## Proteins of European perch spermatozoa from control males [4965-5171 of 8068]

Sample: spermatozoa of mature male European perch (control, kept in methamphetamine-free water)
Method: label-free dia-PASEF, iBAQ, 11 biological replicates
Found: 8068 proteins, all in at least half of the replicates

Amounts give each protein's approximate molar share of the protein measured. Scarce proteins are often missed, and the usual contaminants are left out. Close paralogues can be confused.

rank	gene	accession	protein name	amount (ppm)	seen in
4965	PFLUV_G00144200	A0A6A5ETD2	Formin-like protein 2	3.6	10/11
4966	EPR50_G00213140	A0A484C7B9	Uncharacterized protein	3.6	11/11
4967	EPR50_G00187540	A0A484C956	Lebercilin domain-containing protein	3.6	10/11
4968	PFLUV_G00129970	A0A6A5E3J3	Protein FAM110B	3.6	11/11
4969	PFLUV_G00191450	A0A6A5ERA3	non-specific serine/threonine protein kinase	3.6	9/11
4970	EPR50_G00071300	A0A484D492	Laminin subunit alpha-5	3.6	11/11
4971	EPR50_G00202830	A0A484CA77	VWFA domain-containing protein	3.6	7/11
4972	PFLUV_G00095770	A0A6A5EWN0	Histone deacetylase interacting domain-containing protein	3.6	10/11
4973	PFLUV_G00151700	A0A6A5F2B1	Uncharacterized protein	3.6	9/11
4974	PFLUV_G00234920	A0A6A5DYH4	BUB1 N-terminal domain-containing protein	3.6	7/11
4975	EPR50_G00162530	A0A484CHU9	RING-type domain-containing protein	3.6	9/11
4976	EPR50_G00024330	A0A484DH10	Neural cell adhesion molecule 1b	3.6	9/11
4977	PFLUV_G00196010	A0A6A5EJ53	non-specific serine/threonine protein kinase	3.6	11/11
4978	PFLUV_G00018130	A0A6A5FLL0	Peptidase M12B domain-containing protein	3.6	8/11
4979	EPR50_G00117760	A0A484CV96	FERM, ARHGEF and pleckstrin domain-containing protein 1	3.6	10/11
4980	PFLUV_G00031260	A0A6A5FBU5	NEDD8-activating enzyme E1 regulatory subunit	3.6	6/11
4981	PFLUV_G00198350	A0A6A5DTD6	PDZ domain-containing protein	3.5	11/11
4982	PFLUV_G00107990	A0A6A5F3G9	Phosphodiesterase	3.5	7/11
4983	EPR50_G00091720	A0A484D5H0	Cystic fibrosis transmembrane conductance regulator	3.5	11/11
4984	PFLUV_G00186670	A0A6A5DUK0	Pyrin domain-containing protein	3.5	6/11
4985	EPR50_G00156510	A0A484CG61	AAA+ ATPase domain-containing protein	3.5	11/11
4986	EPR50_G00208530	A0A484C6L7	C2H2-type domain-containing protein	3.5	8/11
4987	PFLUV_G00187500	A0A6A5EBE3	Polypeptide N-acetylgalactosaminyltransferase	3.5	10/11
4988	EPR50_G00031250	A0A484DJR4	DH domain-containing protein	3.5	7/11
4989	PFLUV_G00100120	A0A6A5F8X0	PDZ domain-containing protein	3.5	8/11
4990	EPR50_G00107890	A0A484CX89	C2H2-type domain-containing protein	3.5	9/11
4991	EPR50_G00223230	A0A484C566	Uncharacterized protein	3.5	7/11
4992	PFLUV_G00217600	A0A6A5EDA0	Uncharacterized protein	3.5	9/11
4993	EPR50_G00079030	A0A484D643	tRNA (34-2-O)-methyltransferase regulator WDR6	3.5	11/11
4994	EPR50_G00200390	A0A484CG00	Spermatogenesis-associated protein 6 N-terminal domain-containing protein	3.5	6/11
4995	PFLUV_G00222060	A0A6A5DRH5	C-terminal-binding protein 2	3.5	9/11
4996	EPR50_G00116820	A0A484CSX5	Synaptotagmin-like protein 5	3.5	8/11
4997	PFLUV_G00060670	A0A6A5FJM6	MBD domain-containing protein	3.5	10/11
4998	EPR50_G00235780	A0A484C3H3	C2H2-type domain-containing protein	3.5	10/11
4999	EPR50_G00055560	A0A484DCE3	Synphilin-1 alpha-Synuclein-binding domain-containing protein	3.5	11/11
5000	PFLUV_G00180360	A0A6A5EN88	Rab-GAP TBC domain-containing protein	3.5	7/11
5001	EPR50_G00080780	A0A484D6H8	DNA endonuclease Ctp1 N-terminal domain-containing protein	3.5	8/11
5002	PFLUV_G00197430	A0A6A5EML0	DNA helicase	3.5	11/11
5003	PFLUV_G00019410	A0A6A5FNH1	WW domain-containing protein	3.5	10/11
5004	EPR50_G00045730	A0A484DB37	MAM domain-containing protein	3.5	8/11
5005	PFLUV_G00226620	A0A6A5EPT6	DNA-directed DNA/RNA polymerase mu	3.5	7/11
5006	PFLUV_G00225370	A0A6A5E0D7	Disrupted in schizophrenia 1 protein	3.5	10/11
5007	PFLUV_G00178900	A0A6A5ELB8	Axin-1	3.5	9/11
5008	EPR50_G00079240	A0A484D6F5	DnaJ homolog subfamily C member 16	3.5	9/11
5009	EPR50_G00041460	A0A484DFF6	Ras-associating domain-containing protein	3.5	8/11
5010	EPR50_G00064090	A0A484D9C5	U4/U6 small nuclear ribonucleoprotein Prp3	3.5	7/11
5011	EPR50_G00066810	A0A484DAA8	Keratinocyte differentiation factor 1	3.5	8/11
5012	EPR50_G00101390	A0A484D0E0	MHD domain-containing protein	3.5	10/11
5013	PFLUV_G00028470	A0A6A5FHN5	Peptidase M12B domain-containing protein	3.5	10/11
5014	PFLUV_G00137800	A0A6A5ESP9	Integrin alpha-2 domain-containing protein	3.5	11/11
5015	PFLUV_G00040230	A0A6A5FKP3	Protein kinase domain-containing protein	3.5	6/11
5016	PFLUV_G00229920	A0A6A5E770	Mediator of RNA polymerase II transcription subunit 6	3.5	6/11
5017	EPR50_G00007560	A0A484DPG8	Leucine-rich repeat-containing protein 49	3.5	11/11
5018	PFLUV_G00241860	A0A6A5DPE6	F-box domain-containing protein	3.5	10/11
5019	EPR50_G00031160	A0A484DJL2	CAP-Gly domain-containing protein	3.5	8/11
5020	EPR50_G00160430	A0A484CM90	Protein kinase domain-containing protein	3.5	10/11
5021	EPR50_G00063070	A0A484DAS8	DH domain-containing protein	3.5	6/11
5022	PFLUV_G00221350	A0A6A5EB78	ARID domain-containing protein	3.5	10/11
5023	PFLUV_G00054450	A0A6A5FIH4	Grh/CP2 DB domain-containing protein	3.5	6/11
5024	PFLUV_G00160820	A0A6A5EUL6	Uncharacterized protein	3.5	7/11
5025	PFLUV_G00194860	A0A6A5DVH2	Uncharacterized protein	3.5	11/11
5026	EPR50_G00004420	A0A484DNQ8	Eukaryotic translation initiation factor 4 gamma 2	3.5	10/11
5027	PFLUV_G00238390	A0A6A5EH19	REST corepressor 1	3.5	7/11
5028	EPR50_G00203830	A0A484C4P5	Tubulin--tyrosine ligase-like protein 5	3.5	10/11
5029	EPR50_G00115150	A0A484CSP2	Rab-GAP TBC domain-containing protein	3.5	11/11
5030	EPR50_G00033740	A0A484DFS7	PH domain-containing protein	3.5	9/11
5031	EPR50_G00059950	A0A484D9S2	Uncharacterized protein	3.5	7/11
5032	EPR50_G00043000	A0A484DHF2	Ig-like domain-containing protein	3.5	7/11
5033	POR	A0A6A5FHD6	NADPH--cytochrome P450 reductase	3.5	9/11
5034	PFLUV_G00224130	A0A6A5EAF5	FAM83 N-terminal domain-containing protein	3.5	11/11
5035	PFLUV_G00148860	A0A6A5F2H4	non-specific serine/threonine protein kinase	3.5	11/11
5036	EPR50_G00009880	A0A484DJB5	Ras-GEF domain-containing protein	3.5	8/11
5037	EPR50_G00186990	A0A484C9W4	E3 ubiquitin-protein ligase	3.5	7/11
5038	PFLUV_G00125160	A0A6A5ES47	BCL-6 corepressor PCGF1 binding domain-containing protein	3.5	11/11
5039	PFLUV_G00072630	A0A6A5EJ76	Alpha-2B adrenergic receptor	3.5	7/11
5040	PFLUV_G00172670	A0A6A5EE10	Calponin-homology (CH) domain-containing protein	3.5	8/11
5041	PFLUV_G00005540	A0A6A5FRH5	DM14 domain-containing protein	3.5	10/11
5042	EPR50_G00180870	A0A484CDN3	Anaphase-promoting complex subunit 1	3.5	10/11
5043	PFLUV_G00019420	A0A6A5FEF8	SID1 transmembrane family member 2	3.5	11/11
5044	PFLUV_G00102800	A0A6A5FFS4	Ran-binding protein 10	3.5	8/11
5045	EPR50_G00078140	A0A484D5R4	Coiled-coil domain-containing protein 30	3.5	11/11
5046	PFLUV_G00141590	A0A6A5F2A2	Leucine-rich repeat flightless-interacting protein 1-like	3.5	11/11
5047	EPR50_G00070570	A0A484D9Q4	Protein LYRIC	3.5	7/11
5048	EPR50_G00040580	A0A484DG86	separase	3.5	9/11
5049	EPR50_G00180430	A0A484CHN3	ubiquitinyl hydrolase 1	3.5	10/11
5050	PFLUV_G00052120	A0A6A5F8D3	DEUBAD domain-containing protein	3.5	6/11
5051	PFLUV_G00044740	A0A6A5FLC7	Bicaudal D homolog 2 (Drosophila)	3.5	8/11
5052	EPR50_G00105240	A0A484CWN6	LIM zinc-binding domain-containing protein	3.5	10/11
5053	PFLUV_G00033620	A0A6A5ETW7	hexokinase	3.5	11/11
5054	PFLUV_G00114970	A0A6A5EZC1	Carrier domain-containing protein	3.5	10/11
5055	PFLUV_G00032980	A0A6A5FM28	Tyrosine-protein kinase	3.5	7/11
5056	PFLUV_G00216930	A0A6A5E8D1	Cytochrome P450 2K1-like	3.5	7/11
5057	EPR50_G00174030	A0A484CA44	mRNA decay activator protein ZFP36	3.5	6/11
5058	PFLUV_G00221730	A0A6A5DRG6	Regulator of G-protein signaling 7	3.5	6/11
5059	EPR50_G00218120	A0A484C8K2	sn-1-specific diacylglycerol lipase	3.5	6/11
5060	EPR50_G00024830	A0A484DHA6	Receptor ligand binding region domain-containing protein	3.5	7/11
5061	EPR50_G00243760	A0A484C203	non-specific serine/threonine protein kinase	3.5	8/11
5062	PFLUV_G00153580	A0A6A5EYX5	Telomerase reverse transcriptase	3.5	6/11
5063	PFLUV_G00082450	A0A6A5F8M9	Carboxypeptidase Q	3.5	7/11
5064	EPR50_G00200410	A0A484C907	CCDC113/CCDC96 coiled-coil domain-containing protein	3.5	7/11
5065	EPR50_G00178310	A0A484CBD6	ABC-type glutathione-S-conjugate transporter	3.5	9/11
5066	PFLUV_G00208380	A0A6A5EBF0	Midasin	3.5	11/11
5067	PFLUV_G00213050	A0A6A5E7H5	Translation initiation factor eIF2B subunit beta	3.5	6/11
5068	PFLUV_G00277150	A0A6A5DN66	Fibronectin type-III domain-containing protein	3.5	9/11
5069	PFLUV_G00220430	A0A6A5E4F1	WH2 domain-containing protein	3.5	9/11
5070	PFLUV_G00200340	A0A6A5DTW4	CCAAT-binding factor domain-containing protein	3.4	8/11
5071	PFLUV_G00124420	A0A6A5ERY2	Potassium channel domain-containing protein	3.4	7/11
5072	PFLUV_G00180410	A0A6A5EUZ3	Tantalus-like domain-containing protein	3.4	10/11
5073	EPR50_G00154930	A0A484CL77	AP-5 complex subunit zeta-1	3.4	10/11
5074	PFLUV_G00236630	A0A6A5DRB6	VWFA domain-containing protein	3.4	9/11
5075	EPR50_G00149380	A0A484CKB0	C2H2-type domain-containing protein	3.4	10/11
5076	PFLUV_G00205700	A0A6A5EPK6	Myosin motor domain-containing protein	3.4	11/11
5077	EPR50_G00075460	A0A484D770	Nuclear receptor coactivator 6 TRADD-N domain-containing protein	3.4	10/11
5078	EPR50_G00067700	A0A484D9I7	SOGA coiled-coil domain-containing protein	3.4	9/11
5079	PFLUV_G00222960	A0A6A5EI65	non-specific serine/threonine protein kinase	3.4	11/11
5080	PFLUV_G00172150	A0A6A5ETV3	SH2 domain-containing protein	3.4	6/11
5081	PFLUV_G00166710	A0A6A5F166	HDAg domain-containing protein	3.4	8/11
5082	EPR50_G00166730	A0A484CDF0	Delta-aminolevulinic acid dehydratase	3.4	6/11
5083	EPR50_G00122930	A0A484CTB4	Uncharacterized protein	3.4	6/11
5084	PFLUV_G00174770	A0A6A5DX01	DNA 3-5 helicase	3.4	10/11
5085	PFLUV_G00222590	A0A6A5EA25	C2H2-type domain-containing protein	3.4	6/11
5086	PFLUV_G00248190	A0A6A5E7N7	Myosin tail domain-containing protein	3.4	6/11
5087	EPR50_G00195720	A0A484CEX1	Uncharacterized protein	3.4	11/11
5088	EPR50_G00102950	A0A484D0Y0	1-phosphatidylinositol 4,5-bisphosphate phosphodiesterase gamma	3.4	9/11
5089	PFLUV_G00133390	A0A6A5EZR9	Acetyl-coenzyme A synthetase	3.4	6/11
5090	PFLUV_G00188890	A0A6A5EHB7	C2H2-type domain-containing protein	3.4	6/11
5091	EPR50_G00035220	A0A484DDS5	RRM domain-containing protein	3.4	10/11
5092	EPR50_G00060940	A0A484D811	CARD domain-containing protein	3.4	8/11
5093	PFLUV_G00269610	A0A6A5DW51	Inactive dual specificity phosphatase 27	3.4	8/11
5094	EPR50_G00210130	A0A484C1E8	PDZ domain-containing protein	3.4	8/11
5095	EPR50_G00129770	A0A484CRI0	VWFA domain-containing protein	3.4	11/11
5096	PFLUV_G00066390	A0A6A5F9M3	DGCR8 microprocessor complex subunit	3.4	7/11
5097	PFLUV_G00032080	A0A6A5FC23	PH domain-containing protein	3.4	10/11
5098	EPR50_G00084830	A0A484D3M0	Homeobox domain-containing protein	3.4	6/11
5099	PFLUV_G00056270	A0A6A5FIV6	BHLH domain-containing protein	3.4	7/11
5100	EPR50_G00243920	A0A484BXS2	Coagulation factor VII	3.4	8/11
5101	EPR50_G00124360	A0A484CPC0	Sodium/potassium-transporting ATPase subunit alpha	3.4	11/11
5102	EPR50_G00187000	A0A484CE95	SOGA 1/2-like coiled-coil domain-containing protein	3.4	8/11
5103	EPR50_G00160810	A0A484CI33	Acid-sensing ion channel 2	3.4	7/11
5104	PFLUV_G00260080	A0A6A5DZT0	FERM domain-containing protein	3.4	9/11
5105	EPR50_G00231850	A0A484C057	C2H2-type domain-containing protein	3.4	11/11
5106	EPR50_G00107080	A0A484CX35	PH domain-containing protein	3.4	8/11
5107	PFLUV_G00146220	A0A6A5F348	Collagen IV NC1 domain-containing protein	3.4	11/11
5108	EPR50_G00159370	A0A484CM11	DNA-3-methyladenine glycosylase II	3.4	6/11
5109	PFLUV_G00267980	A0A6A5DN26	Uncharacterized protein	3.4	7/11
5110	PFLUV_G00277250	A0A6A5E212	SEA domain-containing protein	3.4	9/11
5111	PFLUV_G00011050	A0A6A5FRV8	non-specific serine/threonine protein kinase	3.4	8/11
5112	PFLUV_G00070710	A0A6A5FGQ1	Inositol polyphosphate-related phosphatase domain-containing protein	3.4	6/11
5113	PFLUV_G00056250	A0A6A5FM33	Protein kinase C-binding protein 1-like	3.4	11/11
5114	PFLUV_G00238930	A0A6A5E2Y4	Nucleolar complex protein 3 homolog	3.4	10/11
5115	PFLUV_G00224880	A0A6A5EC07	Calpain catalytic domain-containing protein	3.4	8/11
5116	PFLUV_G00166770	A0A6A5ENU5	Non-lysosomal glucosylceramidase	3.4	9/11
5117	EPR50_G00223650	A0A484C5C9	Palmitoyltransferase	3.4	7/11
5118	EPR50_G00239200	A0A484C5U8	Dystrophin	3.4	10/11
5119	PFLUV_G00277350	A0A6A5E0X9	B30.2/SPRY domain-containing protein	3.4	10/11
5120	PFLUV_G00088020	A0A6A5FA49	FHA domain-containing protein	3.4	6/11
5121	EPR50_G00213980	A0A484CAE9	HP domain-containing protein	3.4	11/11
5122	EPR50_G00048110	A0A484DAM9	Calcineurin-binding protein cabin-1 MEF2-binding domain-containing protein	3.4	11/11
5123	EPR50_G00147860	A0A484CPF9	Cyclic nucleotide-binding domain-containing protein	3.4	6/11
5124	PFLUV_G00097660	A0A6A5FBB6	C2H2-type domain-containing protein	3.4	9/11
5125	EPR50_G00092110	A0A484D329	Ubiquitin-like domain-containing protein	3.4	8/11
5126	PFLUV_G00189650	A0A6A5EVQ0	Heat shock 70 kDa protein 4	3.4	10/11
5127	PFLUV_G00192030	A0A6A5DVT2	BUD13 homolog	3.4	8/11
5128	PFLUV_G00036550	A0A6A5EUJ7	KIAA0895-like	3.4	8/11
5129	PFLUV_G00231680	A0A6A5DQJ8	D-2-hydroxyglutarate dehydrogenase, mitochondrial	3.4	7/11
5130	PFLUV_G00009580	A0A6A5FP33	Leucine-rich repeat transmembrane neuronal protein 1	3.4	7/11
5131	PFLUV_G00213280	A0A6A5ER88	Protein kinase domain-containing protein	3.4	10/11
5132	PFLUV_G00011690	A0A6A5FSD6	non-specific serine/threonine protein kinase	3.4	10/11
5133	PFLUV_G00015060	A0A6A5FPF8	C2H2-type domain-containing protein	3.4	6/11
5134	PFLUV_G00154480	A0A6A5DZM7	EF-hand domain-containing protein	3.4	8/11
5135	PFLUV_G00048420	A0A6A5FM02	Beta-lactamase-related domain-containing protein	3.4	8/11
5136	PFLUV_G00193820	A0A6A5DVD1	PPM-type phosphatase domain-containing protein	3.4	7/11
5137	PFLUV_G00113910	A0A6A5F4W5	[histone H3]-trimethyl-L-lysine(9) demethylase	3.4	7/11
5138	EPR50_G00072660	A0A484D470	Zinc finger and BTB domain-containing protein 39	3.4	10/11
5139	PFLUV_G00149050	A0A6A5EPK5	RRM domain-containing protein	3.4	7/11
5140	PFLUV_G00105470	A0A6A5EWK2	B30.2/SPRY domain-containing protein	3.4	9/11
5141	PFLUV_G00172820	A0A6A5EJN6	DNA replication licensing factor MCM5	3.4	11/11
5142	EPR50_G00115440	A0A484CSN5	FHF complex subunit HOOK-interacting protein 1B	3.4	8/11
5143	PFLUV_G00052660	A0A6A5F556	Polycomb group protein ASXL1	3.4	11/11
5144	PFLUV_G00095100	A0A6A5EBI4	PH domain-containing protein	3.4	9/11
5145	PFLUV_G00086900	A0A6A5EFJ9	Uncharacterized protein	3.4	7/11
5146	PFLUV_G00214740	A0A6A5ELI6	Rho-GAP domain-containing protein	3.4	9/11
5147	EPR50_G00052810	A0A484DCQ1	Activating signal cointegrator 1 complex subunit 3	3.4	9/11
5148	EPR50_G00036140	A0A484DE01	AAA+ ATPase domain-containing protein	3.4	10/11
5149	PFLUV_G00264660	A0A6A5E2W6	Protein Wnt	3.4	6/11
5150	PFLUV_G00101540	A0A6A5F5R3	WW domain-containing protein	3.4	7/11
5151	EPR50_G00146250	A0A484CJB7	C2H2-type domain-containing protein	3.4	8/11
5152	EPR50_G00202280	A0A484C3R5	F-box domain-containing protein	3.4	7/11
5153	EPR50_G00021490	A0A484DMG5	Polypeptide N-acetylgalactosaminyltransferase	3.4	9/11
5154	PFLUV_G00274570	A0A6A5DX19	SOWAHA-C winged helix-turn-helix domain-containing protein	3.4	9/11
5155	EPR50_G00057590	A0A484D6Y2	Myosin tail domain-containing protein	3.4	6/11
5156	PFLUV_G00103990	A0A6A5EDL9	Tyrosine-protein kinase receptor	3.4	6/11
5157	EPR50_G00244460	A0A484BYJ6	MABP1/WDR62 second WD40 domain-containing protein	3.4	8/11
5158	EPR50_G00060830	A0A484D8C3	RNA helicase	3.4	9/11
5159	EPR50_G00191990	A0A484CA35	Cortactin-binding protein-2 N-terminal domain-containing protein	3.4	11/11
5160	PFLUV_G00088460	A0A6A5EGB1	NACHT domain-containing protein	3.4	9/11
5161	PFLUV_G00086040	A0A6A5EFN8	C2H2-type domain-containing protein	3.4	9/11
5162	PFLUV_G00226260	A0A6A5EJ45	tRNA (32-2-O)-methyltransferase regulator THADA	3.4	7/11
5163	PFLUV_G00256900	A0A6A5E4K3	WD repeat-containing protein 60	3.4	8/11
5164	EPR50_G00198380	A0A484CFN4	GH84 domain-containing protein	3.3	8/11
5165	PFLUV_G00009880	A0A6A5EZ90	Vitellogenin domain-containing protein	3.3	9/11
5166	PFLUV_G00033660	A0A6A5EUG4	DNA replication ATP-dependent helicase/nuclease	3.3	10/11
5167	EPR50_G00215510	A0A484CAQ1	Vesicular glutamate transporter 1	3.3	7/11
5168	EPR50_G00189190	A0A484C974	non-specific serine/threonine protein kinase	3.3	11/11
5169	EPR50_G00197960	A0A484CDH4	La-related protein 7	3.3	11/11
5170	EPR50_G00053610	A0A484DF58	Ribosomal protein eL8/eL30/eS12/Gadd45 domain-containing protein	3.3	10/11
5171	PFLUV_G00063060	A0A6A5FIE6	Beta-adaptin appendage C-terminal subdomain domain-containing protein	3.3	10/11